**nuclear factor I/X (CCAAT-binding transcription factor) (Nf1x), Rattus norvegicus**

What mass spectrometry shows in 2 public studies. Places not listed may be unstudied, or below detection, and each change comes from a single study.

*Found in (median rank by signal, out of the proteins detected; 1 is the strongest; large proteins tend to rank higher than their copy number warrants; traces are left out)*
* right ventricle | no. 3100 of 5300 (1 study)
* right atrium | no. 3300 of 5700 (1 study)
* left atrium | no. 3300 of 5600 (1 study)
* heart | no. 4600 of 6700 (1 study)

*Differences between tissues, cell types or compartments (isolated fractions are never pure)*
* left atrium vs left ventricle — heart tissue of rats — 1.9× higher (n=3)